Title: Arrestin-related trafficking adapter 5 (ART5) in Saccharomyces cerevisiae

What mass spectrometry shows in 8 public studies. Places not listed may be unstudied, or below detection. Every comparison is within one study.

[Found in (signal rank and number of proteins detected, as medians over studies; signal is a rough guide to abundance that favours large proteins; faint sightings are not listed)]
  cultured cells; rank 2200 of 3800 (4 studies, 1900 to 2900)

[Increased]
  2 h recovery vs YPE growth, wild type [Saccharomyces cerevisiae cells]: 1.9x (n=3)

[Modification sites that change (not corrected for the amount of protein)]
  S156 phosphorylation (P53244): nitrogen starvation vs exponential growth, wild type [Saccharomyces cerevisiae wild-type cells grown in synthetic dextrose complete medium]: 2.2x higher (n=6)
  S158 phosphorylation (P53244): 8 days of starvation vs exponential growth, both untreated [Saccharomyces cerevisiae cells grown in SD medium]: 3.7x lower (n=3)
  S158 phosphorylation (P53244): nitrogen starvation vs exponential growth, wild type [Saccharomyces cerevisiae wild-type cells grown in synthetic dextrose complete medium]: 2.1x higher (n=6)
  S203 phosphorylation (P53244): starvation vs exponential growth [Saccharomyces cerevisiae BY4741 cells]: 3.1x higher (n=2)
  S91 phosphorylation (P53244): nitrogen starvation vs exponential growth, wild type [Saccharomyces cerevisiae wild-type cells grown in synthetic dextrose complete medium]: 16x higher (n=6)